Title: Zinc finger and BTB domain-containing protein 18 (ZBTB18) in Homo sapiens

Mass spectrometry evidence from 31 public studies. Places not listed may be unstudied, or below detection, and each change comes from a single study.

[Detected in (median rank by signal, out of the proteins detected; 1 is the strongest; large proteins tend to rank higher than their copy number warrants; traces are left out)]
- cortical plate  no. 840 of 2600 (1 study)
- medulloblastoma tumor  no. 2100 of 8300 (1 study)
- frontal lobe  no. 1300 of 3000 (1 study)
- D283 Med cells  no. 3200 of 9600 (1 study)
- medulloblastoma  no. 2900 of 7700 (2 studies, 2100 to 3700)
- double-positive cells  no. 2900 of 5800 (1 study)
- neurons  no. 3000 of 5800 (1 study)
- hippocampal graft (Homo sapiens with Mus musculus)  no. 3600 of 7600 (1 study)
- neural progenitor cells  no. 3700 of 5700 (1 study)
- SH-SY5Y cells  no. 4700 of 7800 (2 studies, 4400 to 4900)
- cerebral organoids  no. 5400 of 7800 (1 study)
- Merkel cell carcinoma xenograft tumor (Homo sapiens with Mus musculus)  no. 6800 of 11000 (1 study)

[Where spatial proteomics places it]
- nucleus  NCI-H1568 cells, NCI-H1975 cells, NCI-H2009 cells

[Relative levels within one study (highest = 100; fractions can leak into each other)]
- COG-LL-402h cells 100, MHH-CALL-3 cells 91, COG-LL-319h cells 87, 380 cells 79, down to TALL-104 cells 20

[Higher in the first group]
- 10-week cortical organoids differentiated from human induced pluripotent stem cells vs human induced pluripotent stem cells (UCLiOO017-A-1 line) | cortical organoids (IDMA medium) vs undifferentiated iPSCs | quantified only in IDMA organoid (n=3)
- 10-week cortical organoids differentiated from human induced pluripotent stem cells vs human induced pluripotent stem cells (UCLiOO017-A-1 line) | cortical organoids (BrainPhys medium) vs undifferentiated iPSCs | quantified only in BrainPhys organoid (n=3)
- human HEK293T cells | MLN4924 (2 µM, 24 h) vs DMSO | 2-fold (n=3)
- human HT-1080 cells | NCGC-6782 (1 µM, 24 h) vs DMSO | 6.5-fold (n=4)
- H9 human embryonic stem cells differentiating into induced neurons by NGN2 induction | day 1 vs day 0 of neuronal differentiation | 8-fold (n=2)
- H9 human embryonic stem cells differentiating into induced neurons by NGN2 induction | day 2 vs day 0 of neuronal differentiation | 8.7-fold (n=2)
- H9 human embryonic stem cells differentiating into induced neurons by NGN2 induction | day 4 vs day 0 of neuronal differentiation | 9.9-fold (n=2)
- H9 human embryonic stem cells differentiating into induced neurons by NGN2 induction | day 6 vs day 0 of neuronal differentiation | 12-fold (n=2); this study has 3 more such comparisons
- human KOLF2.1J iPSCs differentiated into neurons in culture | day 3 of neuronal differentiation vs undifferentiated iPSCs | 10000-fold (n=5)
- human KOLF2.1J iPSCs differentiated into neurons in culture | day 7 of neuronal differentiation vs undifferentiated iPSCs | 2700-fold (n=5)
- human JMSU1 bladder cancer cells | erdafitinib-resistant vs parental | quantified only in resistant (n=3)
- immortalized human KM155C25 skeletal muscle satellite cells | differentiation day 1 (24 h) vs proliferating myoblasts (day -1) | 1.6-fold (n=3)
- immortalized human KM155C25 skeletal muscle satellite cells | differentiation day 2 (48 h) vs proliferating myoblasts (day -1) | 1.8-fold (n=3)
- immortalized human KM155C25 skeletal muscle satellite cells | differentiation day 3 (72 h) vs proliferating myoblasts (day -1) | 1.6-fold (n=3)
- immortalized human KM155C25 skeletal muscle satellite cells | differentiation day 4 (96 h) vs proliferating myoblasts (day -1) | 1.3-fold (n=3)
- early-stage non-small cell lung cancer tumours | large cell neuroendocrine carcinoma vs adenocarcinoma | 2.4-fold (n=10)
- hSYN1::dTomato-positive cells FACS-sorted from telencephalic organoids grown from human H9 dual reporter stem cells | day 120 vs day 40 in hSYN1::dTomato+ neurons | 2.2-fold (n=3)
- human ReNcell neural stem cells differentiated into neurons | day 3 vs day 0 of neuronal induction, 2D culture | 2.4-fold (n=2)
- human ReNcell neural stem cells differentiated into neurons | day 8 vs day 0 of neuronal induction, 2D culture | 1.8-fold (n=2)
- human ReNcell neural stem cells differentiated into neurons | day 3 vs day 0 of neuronal induction, 3D culture | 1.9-fold (n=2)
- human SH-SY5Y neuroblastoma cells | differentiated vs undifferentiated, wild type | quantified only in Diff WT (n=3)
- intact dorsal forebrain-enriched telencephalic organoids grown from human H9 embryonic stem cells | day 60 vs day 40 | 2.2-fold (n=3)

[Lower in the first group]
- human A431 epidermoid carcinoma cells | gefitinib (48 h) vs untreated, both with BCL6 siRNA | 1.3-fold (n=3)
- high-abundance-protein-depleted serum from adult humans | COVID-19 patients vs healthy controls | 1.5-fold (n=7)
- human HEK cells with inducible His-tagged SPG7 | doxycycline-induced SPG7 E409Q vs uninduced (DMSO) | 1.7-fold (n=5)
- human HMC3 microglial cells | Torin2 (24 h) vs DMSO | 3.5-fold (n=3)
- human WERI-RB1 retinoblastoma cells | etoposide-resistant WERI-ETOR vs parental WERI-RB1 | 2-fold (n=5)

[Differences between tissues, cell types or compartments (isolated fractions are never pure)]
- Homo sapiens blood plasma | extracellular vesicles vs neat plasma | 2.6-fold higher (n=2, technical repeats)
- microdissected layers of human developing neocortex | cortical plate vs ventricular zone | 14-fold higher (n=4, technical repeats)
- human neural stem cells | nucleus vs whole cell input | 2.1-fold lower (n=4)
- Homo sapiens | hSYN1::dTomato+ neurons vs SOX2::EGFP+ progenitors at day 40 | 1.4-fold higher (n=3)
- Homo sapiens | hSYN1::dTomato+ neurons vs SOX2::EGFP+ progenitors at day 60 | 2.5-fold higher (n=3)
- Homo sapiens | hSYN1::dTomato+ neurons vs SOX2::EGFP+ progenitors at day 90 | 2.4-fold higher (n=3)
- Homo sapiens | hSYN1::dTomato+ neurons vs SOX2::EGFP+ progenitors at day 120 | 2.2-fold higher (n=3)

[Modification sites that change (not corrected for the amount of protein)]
- S214 phosphorylation (Q99592): human OVCAR5 ovarian cancer cells | cisplatin for 24 h vs untreated, V5 control cells | quantified only in V5 untreated (n=4)
- S214 phosphorylation (Q99592): human OVCAR5 ovarian cancer cells | cisplatin for 24 h vs untreated, V5-CT45 cells | quantified only in CT45 untreated (n=4)
- S321 phosphorylation (Q99592): human ML-1 cells | 10% serum (10 min) vs untreated | 3.4-fold higher (n=4)